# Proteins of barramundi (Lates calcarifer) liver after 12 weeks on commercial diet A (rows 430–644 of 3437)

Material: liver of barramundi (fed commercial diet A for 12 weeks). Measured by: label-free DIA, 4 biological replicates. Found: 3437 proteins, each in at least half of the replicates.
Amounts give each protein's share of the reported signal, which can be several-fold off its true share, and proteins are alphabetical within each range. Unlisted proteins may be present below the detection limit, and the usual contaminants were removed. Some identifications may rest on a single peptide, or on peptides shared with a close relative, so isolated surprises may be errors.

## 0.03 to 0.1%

| id | accession | description |
| --- | --- | --- |
| A0A4W6C5I0 | A0A4W6C5I0 | Hcy-binding domain-containing protein |
| A0A4W6CH62 | A0A4W6CH62 | NACHT domain-containing protein |
| A0A4W6CRE3 | A0A4W6CRE3 | Collagen, type I, alpha 1a |
| A0A4W6D0Z2 | A0A4W6D0Z2 | Metalloendopeptidase (EC 3.4.24.-) |
| A0A4W6D285 | A0A4W6D285 | Amine oxidase (EC 1.4.3.-) |
| A0A4W6DWZ6 | A0A4W6DWZ6 | Filamin A |
| A0A4W6E5Y2 | A0A4W6E5Y2 | Carboxylic ester hydrolase (EC 3.1.1.-) |
| A0A4W6EMK6 | A0A4W6EMK6 | Ig-like domain-containing protein |
| A0A4W6FMS8 | A0A4W6FMS8 | Ig-like domain-containing protein |
| ACSF2 | A0A4W6E271 | Medium-chain acyl-CoA ligase ACSF2, mitochondrial (EC 6.2.1.2) |
| acss2l | A0A4W6FQQ8 | Acetyl-coenzyme A synthetase (EC 6.2.1.1) |
| AGXT | A0A4W6DCS9 | Alanine--glyoxylate aminotransferase (AGT) (SPT) (EC 2.6.1.44) (EC 2.6.1.51) (Serine--pyruvate aminotransferase) |
| AHNAK | A0A4W6DI22 | AHNAK nucleoprotein |
| ANXA6 | A0A4W6D1V6 | Annexin |
| AP1B1 | A0A4W6G9Z5 | AP complex subunit beta |
| AP2M1 | A0A4W6F3Q7 | AP-2 complex subunit mu |
| cmpk | A0A4W6FKS7 | UMP-CMP kinase |
| CRAT | A0A4W6FLQ7 | Carnitine O-acetyltransferase (EC 2.3.1.137) (EC 2.3.1.7) (Carnitine acetyltransferase) |
| CS | F8SLH1 | Citrate synthase |
| ctsf | A0A4W6FTY6 | Cathepsin F (EC 3.4.22.41) |
| CYP8B1 | A0A4W6CEV5 | 5-beta-cholestane-3-alpha,7-alpha-diol 12-alpha-hydroxylase (Cytochrome P450 family 8 subfamily B member 1) |
| DERA | A0A4W6BVE9 | Deoxyribose-phosphate aldolase (EC 4.1.2.4) (2-deoxy-D-ribose 5-phosphate aldolase) (Phosphodeoxyriboaldolase) |
| DHDH | A0A4W6EPD3 | Trans-1,2-dihydrobenzene-1,2-diol dehydrogenase |
| ECHS1 | A0A4W6C0K6 | Enoyl-CoA hydratase, mitochondrial (EC 4.2.1.17) (EC 5.3.3.8) (Enoyl-CoA hydratase 1) (Short-chain enoyl-CoA hydratase) |
| EPDR1 | A0A4W6BMF7 | Mammalian ependymin-related protein 1 |
| EPRS1 | A0A4W6G2D0 | Bifunctional glutamate/proline--tRNA ligase (EC 6.1.1.15) (EC 6.1.1.17) (Bifunctional aminoacyl-tRNA synthetase) |
| ERP44 | A0A4W6CDP0 | Endoplasmic reticulum protein 44 |
| FAM120C | A0A4W6FAG0 | Family with sequence similarity 120 member C |
| ftr82 | A0A4W6EDZ8 | FinTRIM family, member 82 |
| GARS1 | A0A4W6DCN8 | Glycine--tRNA ligase (EC 6.1.1.14) (Diadenosine tetraphosphate synthetase) (Glycyl-tRNA synthetase 1) |
| GLDC | A0A4W6EIU9 | Glycine cleavage system P protein (EC 1.4.4.2) |
| GLYCTK | A0A4W6CGY1 | Glycerate kinase (EC 2.7.1.31) |
| GMPPB | A0A4W6BRI1 | mannose-1-phosphate guanylyltransferase (EC 2.7.7.13) |
| GNMT | A0A4W6DHK7 | Glycine N-methyltransferase (EC 2.1.1.20) |
| GPD1 | A0A4W6EWH4 | Glycerol-3-phosphate dehydrogenase |
| HSD17B10 | A0A4W6FBM2 | 3-hydroxyacyl-CoA dehydrogenase type-2 |
| HSPBP1 | A0A4W6BJP1 | Aspartate dehydrogenase domain-containing protein |
| HSPE1 | A0A4W6CYX8 | 10 kDa heat shock protein, mitochondrial (10 kDa chaperonin) (Chaperonin 10) |
| IDH2 | A0A4W6FMC5 | isocitrate dehydrogenase (NADP(+)) (EC 1.1.1.42) (NADP(+)-specific ICDH) (Oxalosuccinate decarboxylase) |
| JUP | A0A4W6CBK4 | Junction plakoglobin a |
| lgals2a | A0A4W6ECL6 | Galectin |
| LOC108875809 | A0A4W6FWD0 | Endoplasmic reticulum resident protein 27 |
| LOC108878236 | A0A4W6FUN1 | Thyroxine-binding globulin (Serpin A7) (T4-binding globulin) |
| LOC108881697 | A0A4W6D8Q2 | Chymotrypsin-like elastase family member 2A |
| LOC108889567 | A0A4W6DRR5 | thiopurine S-methyltransferase (EC 2.1.1.67) |
| LOC108893578 | A0A4W6D5J8 | C3/C5 convertase |
| LOC108893889 | A0A4W6FHC1 | Metalloendopeptidase (EC 3.4.24.-) |
| LOC108897931 | A0A4W6FB05 | S-(hydroxymethyl)glutathione dehydrogenase (EC 1.1.1.284) |
| LOC127140852 | A0A4W6G7Q6 | Cephalotoxin-like protein |
| mao | A0A4W6EK59 | Amine oxidase (EC 1.4.3.-) |
| MVP | A0A4W6FFJ6 | Major vault protein |
| myl12.1 | A0A4W6CLA7 | Myosin, light chain 12, genome duplicate 1 |
| naca | A0A4W6ER04 | Nascent polypeptide associated complex subunit alpha |
| PEPD | A0A4W6EF22 | Xaa-Pro dipeptidase (EC 3.4.13.9) (Imidodipeptidase) (Peptidase D) (Proline dipeptidase) |
| PFN2 | A0A4W6FMF6 | Profilin |
| PLS3 | A0A4W6FJ07 | Plastin-3 (T-plastin) |
| pmt | A0A4W6C8X8 | phosphoethanolamine N-methyltransferase (EC 2.1.1.103) |
| PPA1 | A0A4W6D5S0 | inorganic diphosphatase (EC 3.6.1.1) |
| PSMA8 | A0A4W6DB51 | Proteasome subunit alpha type |
| PTS | A0A4W6E6U7 | 6-pyruvoyl tetrahydrobiopterin synthase (EC 4.2.3.12) |
| RAN | A0A4W6DG47 | GTP-binding nuclear protein Ran |
| RBP2 | A0A4W6F5Z2 | Cellular retinoic acid-binding protein 1 (Cellular retinoic acid-binding protein I) |
| rdh1 | A0A4W6FJR8 | Retinol dehydrogenase 1 |
| RPL10A | A0A4W6CRX3 | Ribosomal protein |
| RPL13A | A0A4W6F379 | Large ribosomal subunit protein uL13 (60S ribosomal protein L13a) |
| RPL27 | A0A4W6E1H0 | 60S ribosomal protein L27 |
| RPL28 | A0A4W6C149 | Large ribosomal subunit protein eL28 (60S ribosomal protein L28) |
| rplp2 | A0A4W6CCT6 | Large ribosomal subunit protein P2 (60S acidic ribosomal protein P2) |
| scarb2a | A0A4W6EI00 | Lysosome membrane protein 2a isoform X1 (Scavenger receptor class B, member 2a) |
| scinlb | A0A4W6FD68 | Macrophage-capping protein (Actin regulatory protein CAP-G) |
| SEC61B | A0A4W6CJ40 | Protein transport protein Sec61 subunit beta |
| SIAE | A0A4W6CUM4 | Sialic acid acetylesterase |
| SIRT2 | A0A4W6E4G1 | NAD-dependent protein deacetylase (EC 2.3.1.286) |
| SLC25A10 | A0A4W6DPN3 | Mitochondrial dicarboxylate carrier (Solute carrier family 25 member 10) |
| SLC25A20 | A0A4W6ES52 | Mitochondrial carnitine/acylcarnitine carrier protein (Carnitine/acylcarnitine translocase) (Solute carrier family 25 member 20) |
| SNX12 | A0A4W6F1F8 | Sorting nexin 12 |
| SPTBN2 | A0A4W6CHK1 | Spectrin beta chain |
| TKFC | A0A4W6C9I3 | Triokinase/FMN cyclase (EC 2.7.1.28) (EC 2.7.1.29) (EC 4.6.1.15) (Bifunctional ATP-dependent dihydroxyacetone kinase/FAD-AMP lyase (cyclizing)) |
| TMED9 | A0A4W6G4M8 | Transmembrane p24 trafficking protein 9 |
| TTC38 | A0A4W6E2E7 | Tetratricopeptide repeat protein 38 |
| TWF1 | A0A4W6FLR6 | Twinfilin-1 |
| TXNRD3 | A0A4W6FIE9 | thioredoxin-disulfide reductase (EC 1.8.1.9) |
| UPB1 | A0A4W6G9B7 | Beta-ureidopropionase (EC 3.5.1.6) (Beta-alanine synthase) (N-carbamoyl-beta-alanine amidohydrolase) |
| UQCRC2 | A0A4W6CSI0 | Cytochrome b-c1 complex subunit 2, mitochondrial (Ubiquinol-cytochrome c reductase core protein 2b) |
| USP14 | A0A4W6C6R6 | Ubiquitin carboxyl-terminal hydrolase (EC 3.4.19.12) |
| VPS11 | A0A4W6DBC7 | Vacuolar protein sorting-associated protein 11 homolog |
| YBX2 | A0A4W6CTW3 | Y-box binding protein 2 (Y-box-binding protein 2-A isoform X1) |
| YWHAE | A0A4W6BJP2 | 14-3-3 protein epsilon |
| zgc:162396 | A0A4W6G9R8 | Methyltransferase DDB_G0268948 (Zgc:162396) |

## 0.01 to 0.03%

| id | accession | name |
| --- | --- | --- |
| A0A4W6BR61 | A0A4W6BR61 | Serpin peptidase inhibitor, clade G (C1 inhibitor), member 1 |
| A0A4W6CLW2 | A0A4W6CLW2 | Ig-like domain-containing protein |
| A0A4W6CP70 | A0A4W6CP70 | UDP-glucuronosyltransferase (EC 2.4.1.17) |
| A0A4W6CS72 | A0A4W6CS72 | Cytochrome P450, family 2, subfamily Y, polypeptide 3 |
| A0A4W6CZN7 | A0A4W6CZN7 | long-chain-fatty-acid--CoA ligase (EC 6.2.1.3) (Long-chain-fatty-acid--CoA ligase) |
| A0A4W6DDW4 | A0A4W6DDW4 | Methylmalonyl-CoA mutase, mitochondrial (EC 5.4.99.2) (Methylmalonyl-CoA isomerase) |
| A0A4W6DGE9 | A0A4W6DGE9 | aromatase (EC 1.14.14.14) (Cytochrome P-450AROM) (Estrogen synthase) |
| A0A4W6DU43 | A0A4W6DU43 | Prothrombin (EC 3.4.21.5) (Coagulation factor II) |
| A0A4W6ETG3 | A0A4W6ETG3 | E1 ubiquitin-activating enzyme (EC 6.2.1.45) (Ubiquitin-activating enzyme E1) |
| A0A4W6EUI1 | A0A4W6EUI1 | dipeptidase E (EC 3.4.13.21) (Asp-specific dipeptidase) |
| A0A4W6F083 | A0A4W6F083 | Polyadenylate-binding protein (PABP) |
| A0A4W6FK16 | A0A4W6FK16 | LIM and SH3 domain protein 1 |
| A0A4W6FUT4 | A0A4W6FUT4 | Pentraxin |
| A0A4W6FY10 | A0A4W6FY10 | Si:dkey-10o6.2 |
| ACTR2 | A0A4W6E2A8 | Actin-related protein 2 |
| AIFM1 | A0A4W6FC26 | Apoptosis-inducing factor 1, mitochondrial (Programmed cell death protein 8) |
| AK2 | A0A4W6FBY0 | Adenylate kinase 2, mitochondrial (AK 2) (EC 2.7.4.3) (ATP-AMP transphosphorylase 2) (ATP:AMP phosphotransferase) (Adenylate monophosphate kinase) |
| ALDH5A1 | A0A4W6DKM9 | Succinate-semialdehyde dehydrogenase (EC 1.2.1.24) |
| anxa3b | A0A4W6CDD9 | Annexin |
| AP2A1 | A0A4W6DZ56 | AP-2 complex subunit alpha |
| apoc1 | A0A4W6DAT6 | Apolipoprotein C-I |
| AQP1 | A0A4W6C216 | Aquaporin 1a (Colton blood group), tandem duplicate 1 |
| ARPC3 | A0A4W6DEJ2 | Actin-related protein 2/3 complex subunit 3 |
| ASAH1 | A0A4W6EJ28 | Acid ceramidase (EC 3.5.1.23) |
| ASS1 | A0A4W6CWT8 | Argininosuccinate synthase (EC 6.3.4.5) (Citrulline--aspartate ligase) |
| ATP5PO | A0A4W6E4F4 | ATP synthase peripheral stalk subunit OSCP, mitochondrial (ATP synthase subunit O) (Oligomycin sensitivity conferral protein) |
| AUH | A0A4W6DJF5 | AU RNA binding protein/enoyl-CoA hydratase (Methylglutaconyl-CoA hydratase, mitochondrial) |
| BIN1 | A0A4W6EZE3 | Bridging integrator 1 (Sorting nexin-4) |
| c9 | A0A4W6F8X5 | Complement component C9 |
| CAND1 | A0A4W6CZ84 | Cullin-associated NEDD8-dissociated protein 1 (Cullin-associated and neddylation-dissociated 1) |
| CAPZA2 | A0A4W6BZN1 | F-actin-capping protein subunit alpha |
| CCT6B | A0A4W6FAK9 | Chaperonin containing TCP1, subunit 6A (zeta 1) (T-complex protein 1 subunit zeta) |
| cltca | A0A4W6E9M9 | Clathrin heavy chain |
| CNDP2 | A0A4W6C4W6 | Cytosolic non-specific dipeptidase (EC 3.4.13.18) (CNDP dipeptidase 2) (Threonyl dipeptidase) |
| COMT | A0A4W6EQ90 | catechol O-methyltransferase (EC 2.1.1.6) |
| COPS6 | A0A4W6FC58 | COP9 signalosome complex subunit 6 |
| COX5A | A0A4W6C6J9 | Cytochrome c oxidase subunit 5A, mitochondrial (Cytochrome c oxidase polypeptide Va) |
| CPNE3 | A0A4W6G3J2 | Copine-3 (Copine III) |
| DAD1 | A0A4W6CUJ3 | Dolichyl-diphosphooligosaccharide--protein glycosyltransferase subunit DAD1 (Oligosaccharyl transferase subunit DAD1) |
| DAPK2 | A0A4W6DE37 | Death-associated protein kinase 2b |
| DBI | A0A4W6CXN2 | Acyl-CoA-binding protein |
| DECR2 | A0A4W6G0T0 | Peroxisomal 2,4-dienoyl-CoA reductase [(3E)-enoyl-CoA-producing] (EC 1.3.1.124) (2,4-dienoyl-CoA reductase 2) |
| DMTN | A0A4W6DXB6 | Dematin actin binding protein |
| ECI1 | A0A4W6F1T2 | Enoyl-CoA delta isomerase 1, mitochondrial (EC 5.3.3.8) (3,2-trans-enoyl-CoA isomerase) (Delta(3),Delta(2)-enoyl-CoA isomerase) (Dodecenoyl-CoA isomerase) |
| EIF2S1 | A0A4W6EKA0 | Eukaryotic translation initiation factor 2 subunit 1 (Eukaryotic translation initiation factor 2 subunit alpha) |
| EIF2S2 | A0A4W6BRM1 | Eukaryotic translation initiation factor 2 subunit 2 (Eukaryotic translation initiation factor 2 subunit beta) |
| EIF3A | A0A4W6D111 | Eukaryotic translation initiation factor 3 subunit A (eIF3a) (Eukaryotic translation initiation factor 3 subunit 10) (eIF-3-theta) |
| EIF3B | A0A4W6FXC5 | Eukaryotic translation initiation factor 3 subunit B (eIF3b) (Eukaryotic translation initiation factor 3 subunit 9) (eIF-3-eta) |
| eif3ea | A0A4W6E6Z1 | Eukaryotic translation initiation factor 3 subunit E (eIF3e) (Eukaryotic translation initiation factor 3 subunit 6) |
| EIF3S8 | A0A4W6G6K3 | Eukaryotic translation initiation factor 3 subunit C (eIF3c) (Eukaryotic translation initiation factor 3 subunit 8) |
| EIF4E | A0A4W6F8A3 | Eukaryotic translation initiation factor 4eb |
| EML2 | A0A4W6CYC0 | EMAP like 2 (Echinoderm microtubule-associated protein-like 2 isoform X1) |
| eno1b | A0A4W6DA29 | phosphopyruvate hydratase (EC 4.2.1.11) (2-phospho-D-glycerate hydro-lyase) |
| EPHX1 | A0A4W6DP91 | Epoxide hydrolase (EC 3.3.2.9) |
| fabp4a | A0A4W6DZ91 | Cellular retinoic acid-binding protein 1 (Cellular retinoic acid-binding protein I) |
| FAHD1 | A0A4W6DTN2 | Oxaloacetate tautomerase FAHD1, mitochondrial |
| FAHD2A | A0A4W6C2J3 | Fumarylacetoacetate hydrolase domain containing 2A |
| FLOT1 | A0A4W6CDJ4 | Flotillin |
| GCDH | A0A4W6EAH3 | Glutaryl-CoA dehydrogenase, mitochondrial (EC 1.3.8.6) |
| GLO1 | A0A4W6G2E0 | Lactoylglutathione lyase (EC 4.4.1.5) (Glyoxalase I) |
| GLRX | A0A4W6CT74 | Glutaredoxin (thioltransferase) (Glutaredoxin-1) |
| GMPR2 | A0A4W6BPZ6 | GMP reductase (GMPR) (EC 1.7.1.7) (Guanosine 5'-monophosphate oxidoreductase) (Guanosine monophosphate reductase) |
| GNAI2 | A0A4W6EXN0 | Guanine nucleotide-binding protein G(i) subunit alpha-2 (Adenylate cyclase-inhibiting G alpha protein) |
| gnb1a | A0A4W6BQ07 | Guanine nucleotide binding protein (G protein), beta polypeptide 1a (Guanine nucleotide-binding protein G(I)/G(S)/G(T) subunit beta-1) |
| GPT | A0A4W6BNB5 | alanine transaminase (EC 2.6.1.2) |
| HNRNPR | A0A4W6DVD5 | Heterogeneous nuclear ribonucleoprotein R |
| HSP90AB1 | A0A4W6EN18 | Heat shock protein 90, alpha (cytosolic), class B member 1 |
| HSPA9 | A0A4W6DAP7 | Stress-70 protein, mitochondrial (EC 3.6.4.10) (75 kDa glucose-regulated protein) (Heat shock 70 kDa protein 9) |
| HYOU1 | A0A4W6DG59 | Hypoxia up-regulated protein 1 |
| LMAN1 | A0A4W6C8G9 | Lectin, mannose-binding, 1 |
| LOC108876274 | A0A4W6F059 | 14-3-3 protein zeta (Tyrosine 3-monooxygenase/tryptophan 5-monooxygenase activation protein, beta polypeptide like) |
| LOC108880285 | A0A4W6G6P5 | Sulfotransferase (EC 2.8.2.-) |
| LOC108881470 | A0A4W6EMD9 | GTP-binding protein Rheb (Ras homolog enriched in brain) |
| LOC108882050 | A0A4W6C5P3 | Betaine--homocysteine S-methyltransferase 1 |
| LOC108883895 | A0A4W6CBV3 | glucuronosyltransferase (EC 2.4.1.17) |
| LOC108884542 | A0A4W6DA80 | Integrin alpha-L |
| LOC108886517 | A0A4W6EP05 | Transforming protein RhoA |
| LOC108892779 | A0A4W6F9E2 | Saxitoxin and tetrodotoxin-binding protein 1 |
| LOC108895691 | A0A4W6C1X8 | Glutamate dehydrogenase 1, mitochondrial (EC 1.4.1.3) |
| LOC108900025 | A0A4W6DX89 | Carbonic anhydrase (EC 4.2.1.1) |
| LOC108901386 | A0A4W6CYB0 | Ras-related protein Rap-1b (EC 3.6.5.2) |
| LOC127138934 | A0A4W6BI22 | trypsin (EC 3.4.21.4) |
| LUM | A0A4W6E3V7 | Lumican |
| mad1l1 | A0A4W6DMP8 | Mitotic spindle assembly checkpoint protein MAD1 (Mitotic arrest deficient 1-like protein 1) |
| NPLOC4 | A0A4W6FX09 | Nuclear protein localization protein 4 homolog |
| PA2G4 | A0A4W6ELR6 | Proliferation-associated 2G4, a |
| PDLIM1 | A0A4W6CZI0 | PDZ and LIM domain 1 (elfin) (PDZ and LIM domain protein 1) |
| PHB2 | A0A4W6BTM0 | Prohibitin |
| POR | A0A4W6FBU7 | NADPH--cytochrome P450 reductase (CPR) (P450R) (EC 1.6.2.4) |
| POSTN | A0A4W6DXS5 | Periostin (Osteoblast-specific factor 2) |
| PPP2R1B | A0A4W6E2I1 | Phosphatase PP2A regulatory subunit A/Splicing factor 3B subunit 1-like HEAT repeat domain-containing protein |
| PRKAR1A | A0A4W6DK58 | cAMP-dependent protein kinase type I-alpha regulatory subunit |
| PSMA1 | A0A4W6C4B1 | Proteasome subunit alpha type |
| PSMA4 | A0A4W6ERN4 | Proteasome subunit alpha type |
| PSMA5 | A0A4W6DL33 | Proteasome subunit alpha type |
| PSMC2 | A0A4W6E5G0 | 26S proteasome regulatory subunit 7 (26S proteasome AAA-ATPase subunit RPT1) (Proteasome 26S subunit ATPase 2) |
| PSMC3 | A0A4W6FYR9 | Proteasome 26S subunit, ATPase 3 |
| PSMC6 | A0A4W6DJY3 | 26S proteasome regulatory subunit 10B (26S proteasome AAA-ATPase subunit RPT4) (Proteasome 26S subunit ATPase 6) |
| PSMD1 | A0A4W6DG94 | 26S proteasome non-ATPase regulatory subunit 1 |
| PSMD14 | A0A4W6CWT0 | 26S proteasome non-ATPase regulatory subunit 14 (26S Proteasome regulatory subunit RPN11) |
| RAB10 | A0A4W6DJZ9 | small monomeric GTPase (EC 3.6.5.2) |
| RBM26 | A0A4W6D133 | RNA binding motif protein 26 (RNA-binding protein 26) |
| rbp5 | A0A4W6CU64 | Cellular retinoic acid-binding protein 1 (Cellular retinoic acid-binding protein I) |
| RPL21 | A0A4W6DPT7 | Large ribosomal subunit protein eL21 (60S ribosomal protein L21) |
| RPL24 | A0A4W6FIA5 | Large ribosomal subunit protein eL24 (60S ribosomal protein L24) |
| RPL34 | A0A4W6ECC4 | Large ribosomal subunit protein eL34 (60S ribosomal protein L34) |
| RPS23 | A0A4W6FW75 | Small ribosomal subunit protein uS12 (40S ribosomal protein S23) |
| rrbp1b | A0A4W6DX56 | Ribosome binding protein 1b |
| SDHA | A0A4W6EC17 | Succinate dehydrogenase [ubiquinone] flavoprotein subunit, mitochondrial (EC 1.3.5.1) |
| SFXN2 | A0A4W6DUY8 | Sidoreflexin |
| si:ch211-201h21.5 | A0A4W6DNM8 | Inosine-uridine preferring nucleoside hydrolase (Si:ch211-201h21.5) |
| SLC25A1 | A0A4W6CGH8 | Solute carrier family 25 member 1 (Tricarboxylate transport protein B, mitochondrial) |
| SLC37A4 | A0A4W6FYB4 | Glucose-6-phosphate exchanger SLC37A4a (Solute carrier family 37 member 4a) |
| srprb | A0A4W6CRW3 | Signal recognition particle receptor subunit beta |
| SRSF6 | A0A4W6BUN0 | Serine and arginine rich splicing factor 6a |
| SSR3 | A0A4W6CNZ8 | Translocon-associated protein subunit gamma (Signal sequence receptor subunit gamma) |
| SULT1C4 | A0A4W6CXM4 | Sulfotransferase (EC 2.8.2.-) |
| TPT1 | A0A4W6DIM8 | Translationally-controlled tumor protein homolog |
| TTC36 | A0A4W6CB15 | Tetratricopeptide repeat protein 36 |
| TYMP | A0A4W6D046 | Thymidine phosphorylase (TP) (EC 2.4.2.4) (TdRPase) |
| UGT1A1 | A0A4W6CIG0 | UDP-glucuronosyltransferase (EC 2.4.1.17) |
| UQCRFS1 | A0A4W6BMU6 | Ubiquinol-cytochrome c reductase, Rieske iron-sulfur polypeptide 1 |
| urad | A0A4W6DN21 | 2-oxo-4-hydroxy-4-carboxy-5-ureidoimidazoline decarboxylase (EC 4.1.1.97) (Parahox neighbor) (Ureidoimidazoline (2-oxo-4-hydroxy-4-carboxy-5-) decarboxylase) |
| VARS1 | A0A4W6CDP5 | Valine--tRNA ligase (EC 6.1.1.9) (Valyl-tRNA synthetase) |
| VPS35 | A0A4W6CWS3 | Vacuolar protein sorting-associated protein 35 |
| WDR1 | A0A4W6D422 | WD repeat domain 1 (WD repeat-containing protein 1) |